**rplJ – Large ribosomal subunit protein uL10 in Yersinia pestis [Q8ZAP3]**

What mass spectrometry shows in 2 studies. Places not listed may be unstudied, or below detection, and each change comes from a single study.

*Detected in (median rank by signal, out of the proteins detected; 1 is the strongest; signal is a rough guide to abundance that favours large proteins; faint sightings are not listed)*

- cultured cells	rank 180 of 1600 (1 study)
- flea proventriculus (Yersinia pestis with Xenopsylla cheopis)	rank 180 of 1300 (1 study)

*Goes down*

- hdfR deletion vs wild type, grown at 37 °C [Yersinia pestis KIM10+ grown in LB broth at 37 °C to mid-exponential phase]: 1.9x (n=5)